== 3,6-Anhydrogalactose ==

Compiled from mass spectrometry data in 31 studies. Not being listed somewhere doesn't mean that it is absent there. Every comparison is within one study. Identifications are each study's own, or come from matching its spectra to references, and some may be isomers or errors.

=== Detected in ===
• blood serum (Mus musculus); 6 studies
• liver (Mus musculus); 5 studies
• heart (Mus musculus); 3 studies
• blood serum (Homo sapiens); 2 studies
• blood plasma (Mus musculus); 2 studies
• kidney (Mus musculus); 2 studies
• seedling shoots (Arabidopsis thaliana); 1 study
• cultured cells (Auxenochlorella protothecoides); 1 study
• duodenum (Canis lupus familiaris); 1 study
• ileum (Canis lupus familiaris); 1 study
• colon (Canis lupus familiaris); 1 study
• rectum (Canis lupus familiaris); 1 study
• whole body (Drosophila melanogaster); 1 study
• head (Drosophila melanogaster); 1 study
• cultured cells (Escherichia coli); 1 study
• feces (Felis catus); 1 study
• cerebrospinal fluid (Homo sapiens); 1 study
• K562 cells (Homo sapiens); 1 study
• blood plasma (Homo sapiens); 1 study
• liver (Homo sapiens); 1 study
• feces (Homo sapiens); 1 study
• lung (Mus musculus); 1 study
• blood serum (Mus musculus with Pseudomonas aeruginosa); 1 study
• bone marrow-derived macrophages (Mus musculus); 1 study
• cecal contents (Mus musculus with Clostridium sporogenes); 1 study
• feces (Mus musculus with Clostridium sporogenes); 1 study
• urine (Mus musculus); 1 study
• cecal contents (Mus musculus with Bacteroides thetaiotaomicron with Clostridium sporogenes with Escherichia coli); 1 study
• cecal contents (Mus musculus with Bacteroides thetaiotaomicron with Clostridium sporogenes with Escherichia coli with Clostridioides difficile); 1 study
• esophageal epithelium (Rattus norvegicus); 1 study
• feces (Sus scrofa); 1 study
• feces (Sus scrofa with Escherichia coli); 1 study
• wine (Vitis vinifera); 1 study
• feces (microbial community with Canis lupus familiaris); 1 study

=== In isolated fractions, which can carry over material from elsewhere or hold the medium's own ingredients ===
• cultured cells, culture medium (Escherichia coli); 1 study

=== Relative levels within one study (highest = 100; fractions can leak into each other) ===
• Canis lupus familiaris: rectum 100, ileum 99, colon 80, duodenum 23

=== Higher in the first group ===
• type 1 diabetes (hyperglycemic) vs non-diabetic — blood plasma of non-obese diabetic (NOD) mice — 1.6× (n=30)
• clindamycin with synbiotic (end of 21-day treatment) vs baseline — feces of healthy adult domestic shorthair research cats — 2× (n=7)
• day 6 vs day -1 in sham-dosed controls — feces of weaned piglets — 4.2× (n=4)
• 1000 nM methotrexate (24 h) vs vehicle — human K562 cells — 1.7× (n=10)

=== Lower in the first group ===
• LPS (24 h) vs untreated, in wild type — mouse bone marrow-derived macrophages — 2.1× (n=5)

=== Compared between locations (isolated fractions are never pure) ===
• ileum vs duodenum — intestinal contents of healthy adult dogs — 2.9× higher (n=6)